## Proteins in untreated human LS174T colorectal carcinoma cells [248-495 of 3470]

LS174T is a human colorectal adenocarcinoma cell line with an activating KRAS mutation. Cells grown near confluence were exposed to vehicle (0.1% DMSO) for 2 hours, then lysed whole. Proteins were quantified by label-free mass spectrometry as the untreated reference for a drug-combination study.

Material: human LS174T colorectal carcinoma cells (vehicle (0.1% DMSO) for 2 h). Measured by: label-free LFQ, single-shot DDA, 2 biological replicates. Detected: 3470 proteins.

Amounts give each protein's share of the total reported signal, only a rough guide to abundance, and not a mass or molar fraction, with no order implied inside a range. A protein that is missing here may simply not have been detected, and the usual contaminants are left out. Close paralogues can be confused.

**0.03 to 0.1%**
gene,protein
AARS1,"Alanine--tRNA ligase, cytoplasmic"
ACAA2,"3-ketoacyl-CoA thiolase, mitochondrial"
ACADVL,"Very long-chain specific acyl-CoA dehydrogenase, mitochondrial"
ACTN1,Alpha-actinin-1
ACTR2,Actin-related protein 2
ACTR3,Actin-related protein 3
ADH5,Alcohol dehydrogenase class-3
AIMP1,Aminoacyl tRNA synthase complex-interacting multifunctional protein 1
ALDH18A1,Delta-1-pyrroline-5-carboxylate synthase
ALDH1B1,"Aldehyde dehydrogenase X, mitochondrial"
ALDH2,"Aldehyde dehydrogenase, mitochondrial"
ALYREF,THO complex subunit 4
ANP32B,Acidic leucine-rich nuclear phosphoprotein 32 family member B
ANXA4,Annexin A4
AP2B1,AP-2 complex subunit beta
APEH,Acylamino-acid-releasing enzyme
APEX1,DNA repair nuclease/redox regulator APEX1
ARF1/ARF3,ADP-ribosylation factor 1
ASS1,Argininosuccinate synthase
ATP1B1,Sodium/potassium-transporting ATPase subunit beta-1
ATP2A2,Sarcoplasmic/endoplasmic reticulum calcium ATPase 2
ATP5PD,"ATP synthase peripheral stalk subunit d, mitochondrial"
ATP5PO,"ATP synthase peripheral stalk subunit OSCP, mitochondrial"
BSG,Basigin
C1QBP,"Complement component 1 Q subcomponent-binding protein, mitochondrial"
CACYBP,Calcyclin-binding protein
CAND1,Cullin-associated NEDD8-dissociated protein 1
CANX,Calnexin
CAP1,Adenylyl cyclase-associated protein 1
CAPN1,Calpain-1 catalytic subunit
CAPRIN1,Caprin-1
CAPZA1,F-actin-capping protein subunit alpha-1
CAPZB,F-actin-capping protein subunit beta
CBR1,Carbonyl reductase [NADPH] 1
CBX3,Chromobox protein homolog 3
CKMT1A,"Creatine kinase U-type, mitochondrial"
CLUH,Clustered mitochondria protein homolog
CNDP2,Cytosolic non-specific dipeptidase
COPA,Coatomer subunit alpha
COPB1,Coatomer subunit beta
COPB2,Coatomer subunit beta'
COX5A,"Cytochrome c oxidase subunit 5A, mitochondrial"
CRIP1,Cysteine-rich protein 1
CSDE1,Cold shock domain-containing protein E1
CTNNA1,Catenin alpha-1
CTNNB1,Catenin beta-1
DARS1,"Aspartate--tRNA ligase, cytoplasmic"
DDB1,DNA damage-binding protein 1
DDX1,ATP-dependent RNA helicase DDX1
DDX17,Probable ATP-dependent RNA helicase DDX17
DDX21,Nucleolar RNA helicase 2
DDX6,Probable ATP-dependent RNA helicase DDX6
DHX15,ATP-dependent RNA helicase DHX15
DNAJA1,DnaJ homolog subfamily A member 1
DPYSL2,Dihydropyrimidinase-related protein 2
DSG2,Desmoglein-2
DSTN,Destrin
ECH1,"Delta(3,5)-Delta(2,4)-dienoyl-CoA isomerase, mitochondrial"
ECHS1,"Enoyl-CoA hydratase, mitochondrial"
EFTUD2,116 kDa U5 small nuclear ribonucleoprotein component
EIF2A,Eukaryotic translation initiation factor 2A
EIF2S3/EIF2S3B,Eukaryotic translation initiation factor 2 subunit 3
EIF3C/EIF3CL,Eukaryotic translation initiation factor 3 subunit C
EIF3D,Eukaryotic translation initiation factor 3 subunit D
EIF3I,Eukaryotic translation initiation factor 3 subunit I
EIF3L,Eukaryotic translation initiation factor 3 subunit L
EIF4A3,Eukaryotic initiation factor 4A-III
EIF4H,Eukaryotic translation initiation factor 4H
EIF5B,Eukaryotic translation initiation factor 5B
EIF6,Eukaryotic translation initiation factor 6
ELAVL1,ELAV-like protein 1
EPB41L2,Band 4.1-like protein 2
ERH,Enhancer of rudimentary homolog
ETFA,"Electron transfer flavoprotein subunit alpha, mitochondrial"
ETHE1,"Persulfide dioxygenase ETHE1, mitochondrial"
EWSR1,RNA-binding protein EWS
EZR,Ezrin
FBL,rRNA 2'-O-methyltransferase fibrillarin
FDPS,Farnesyl pyrophosphate synthase
FH,"Fumarate hydratase, mitochondrial"
FUBP1,Far upstream element-binding protein 1
G3BP2,Ras GTPase-activating protein-binding protein 2
G6PD,Glucose-6-phosphate 1-dehydrogenase
GAGE13/GAGE2D/GAGE2A/…,G antigen 13
GARS1,Glycine--tRNA ligase
GART,Trifunctional purine biosynthetic protein adenosine-3
GFPT1,Glutamine--fructose-6-phosphate aminotransferase [isomerizing] 1
GLO1,Lactoylglutathione lyase
GMPS,GMP synthase [glutamine-hydrolyzing]
GPA33,Cell surface A33 antigen
GSR,"Glutathione reductase, mitochondrial"
H1-2,Histone H1.2
H2AZ2/H2AZ1,Histone H2A.V
H3C1/H3-4/H3-3A/…,Histone H3.1
HDLBP,Vigilin
HINT1,Adenosine 5'-monophosphoramidase HINT1
HMGB2,High mobility group protein B2
HMGCS1,"Hydroxymethylglutaryl-CoA synthase, cytoplasmic"
HNRNPA0,Heterogeneous nuclear ribonucleoprotein A0
HNRNPR,Heterogeneous nuclear ribonucleoprotein R
HNRNPUL1,Heterogeneous nuclear ribonucleoprotein U-like protein 1
HNRNPUL2,Heterogeneous nuclear ribonucleoprotein U-like protein 2
HSD17B10,3-hydroxyacyl-CoA dehydrogenase type-2
HSD17B4,Peroxisomal multifunctional enzyme type 2
HSP90AB2P,Putative heat shock protein HSP 90-beta 2
IARS1,"Isoleucine--tRNA ligase, cytoplasmic"
ILF2,Interleukin enhancer-binding factor 2
IMMT,MICOS complex subunit MIC60
IPO5,Importin-5
ITGA6,Integrin alpha-6
KHDRBS1,"KH domain-containing, RNA-binding, signal transduction-associated protein 1"
KIF5B,Kinesin-1 heavy chain
LAP3,Cytosol aminopeptidase
LARS1,"Leucine--tRNA ligase, cytoplasmic"
LIMA1,LIM domain and actin-binding protein 1
LRRC59,Leucine-rich repeat-containing protein 59
LTA4H,Leukotriene A-4 hydrolase
LUC7L2,Putative RNA-binding protein Luc7-like 2
MACROH2A1,Core histone macro-H2A.1
MAP4,Microtubule-associated protein 4
MAPRE1,Microtubule-associated protein RP/EB family member 1
MAT2A,S-adenosylmethionine synthase isoform type-2
MCM2,DNA replication licensing factor MCM2
MCM3,DNA replication licensing factor MCM3
MCM4,DNA replication licensing factor MCM4
MCM5,DNA replication licensing factor MCM5
MCM6,DNA replication licensing factor MCM6
MCM7,DNA replication licensing factor MCM7
MYH14,Myosin-14
NACA,Nascent polypeptide-associated complex subunit alpha
NASP,Nuclear autoantigenic sperm protein
NEDD4,E3 ubiquitin-protein ligase NEDD4
NHERF1,Na(+)/H(+) exchange regulatory cofactor NHE-RF1
NUDC,Nuclear migration protein nudC
NUMA1,Nuclear mitotic apparatus protein 1
OLA1,Obg-like ATPase 1
PARP1,Poly [ADP-ribose] polymerase 1
PDCD6IP,Programmed cell death 6-interacting protein
PDLIM5,PDZ and LIM domain protein 5
PNP,Purine nucleoside phosphorylase
PPP1CA,Serine/threonine-protein phosphatase PP1-alpha catalytic subunit
PPP2R1A,Serine/threonine-protein phosphatase 2A 65 kDa regulatory subunit A alpha isoform
PRDX5,"Peroxiredoxin-5, mitochondrial"
PRKCSH,Glucosidase 2 subunit beta
PRMT1,Protein arginine N-methyltransferase 1
PRPF19,Pre-mRNA-processing factor 19
PRPF8,Pre-mRNA-processing-splicing factor 8
PSMA3,Proteasome subunit alpha type-3
PSMA4,Proteasome subunit alpha type-4
PSMA6,Proteasome subunit alpha type-6
PSMB1,Proteasome subunit beta type-1
PSMB5,Proteasome subunit beta type-5
PSMC1,26S proteasome regulatory subunit 4
PSMC2,26S proteasome regulatory subunit 7
PSMC4,26S proteasome regulatory subunit 6B
PSMC5,26S proteasome regulatory subunit 8
PSMC6,26S proteasome regulatory subunit 10B
PSMD1,26S proteasome non-ATPase regulatory subunit 1
PSMD11,26S proteasome non-ATPase regulatory subunit 11
PSMD13,26S proteasome non-ATPase regulatory subunit 13
PSMD3,26S proteasome non-ATPase regulatory subunit 3
PSMD4,26S proteasome non-ATPase regulatory subunit 4
PSMD6,26S proteasome non-ATPase regulatory subunit 6
PSME1,Proteasome activator complex subunit 1
PTMA,Prothymosin alpha
PYCR1,"Pyrroline-5-carboxylate reductase 1, mitochondrial"
PYGB,"Glycogen phosphorylase, brain form"
QARS1,Glutamine--tRNA ligase
RAB11B/RAB11A,Ras-related protein Rab-11B
RAD23B,UV excision repair protein RAD23 homolog B
RANBP2,E3 SUMO-protein ligase RanBP2
RARS1,"Arginine--tRNA ligase, cytoplasmic"
RBM3,RNA-binding protein 3
RBMX,"RNA-binding motif protein, X chromosome"
RCC1,Regulator of chromosome condensation
RCN1,Reticulocalbin-1
RHOA,Transforming protein RhoA
RNH1,Ribonuclease inhibitor
RNPEP,Aminopeptidase B
RPL13A,Large ribosomal subunit protein uL13
RPL18A,Large ribosomal subunit protein eL20
RPL19,Large ribosomal subunit protein eL19
RPL21,Large ribosomal subunit protein eL21
RPL23,Large ribosomal subunit protein uL14
RPL23A,Large ribosomal subunit protein uL23
RPL26,Large ribosomal subunit protein uL24
RPL27A,Large ribosomal subunit protein uL15
RPL29,Large ribosomal subunit protein eL29
RPL30,Large ribosomal subunit protein eL30
RPL35,Large ribosomal subunit protein uL29
RPL36,Large ribosomal subunit protein eL36
RPL38,Large ribosomal subunit protein eL38
RPL8,Large ribosomal subunit protein uL2
RPL9,Large ribosomal subunit protein uL6
RPN1,Dolichyl-diphosphooligosaccharide--protein glycosyltransferase subunit 1
RPS15A,Small ribosomal subunit protein uS8
RPS17,Small ribosomal subunit protein eS17
RPS24,Small ribosomal subunit protein eS24
RPS25,Small ribosomal subunit protein eS25
RPS26/RPS26P11,Small ribosomal subunit protein eS26
RPS27,Small ribosomal subunit protein eS27
RPS28,Small ribosomal subunit protein eS28
RPS5,Small ribosomal subunit protein uS7
RPS6,Small ribosomal subunit protein eS6
RPS7,Small ribosomal subunit protein eS7
RTCB,RNA-splicing ligase RtcB homolog
RUVBL1,RuvB-like 1
RUVBL2,RuvB-like 2
S100A10,Protein S100-A10
S100A6,Protein S100-A6
SEPTIN2,Septin-2
SERPINB5,Serpin B5
SF3A1,Splicing factor 3A subunit 1
SF3B1,Splicing factor 3B subunit 1
SF3B2,Splicing factor 3B subunit 2
SF3B3,Splicing factor 3B subunit 3
SFN,14-3-3 protein sigma
SLC25A3,Solute carrier family 25 member 3
SLC25A5,ADP/ATP translocase 2
SLC3A2,Amino acid transporter heavy chain SLC3A2
SNRNP200,U5 small nuclear ribonucleoprotein 200 kDa helicase
SNRPB/SNRPN,Small nuclear ribonucleoprotein-associated proteins B and B'
SNRPD2,Small nuclear ribonucleoprotein Sm D2
SNRPD3,Small nuclear ribonucleoprotein Sm D3
SRRM2,Serine/arginine repetitive matrix protein 2
SRSF1,Serine/arginine-rich splicing factor 1
SRSF6,Serine/arginine-rich splicing factor 6
SRSF7,Serine/arginine-rich splicing factor 7
SSB,Lupus La protein
ST13/ST13P4/ST13P5,Hsc70-interacting protein
TARS1,"Threonine--tRNA ligase 1, cytoplasmic"
TBCA,Tubulin-specific chaperone A
TPR,Nucleoprotein TPR
TPT1,Translationally-controlled tumor protein
TUBA1C,Tubulin alpha-1C chain
TUBB2A,Tubulin beta-2A chain
TUBB8,Tubulin beta-8 chain
TXNL1,Thioredoxin-like protein 1
UBE2N/UBE2NL,Ubiquitin-conjugating enzyme E2 N
UPF1,Regulator of nonsense transcripts 1
UQCRC1,"Cytochrome b-c1 complex subunit 1, mitochondrial"
UQCRC2,"Cytochrome b-c1 complex subunit 2, mitochondrial"
USP14,Ubiquitin carboxyl-terminal hydrolase 14
VCL,Vinculin
XPO1,Exportin-1
YARS1,"Tyrosine--tRNA ligase, cytoplasmic"
YWHAH,14-3-3 protein eta
ZYX,Zyxin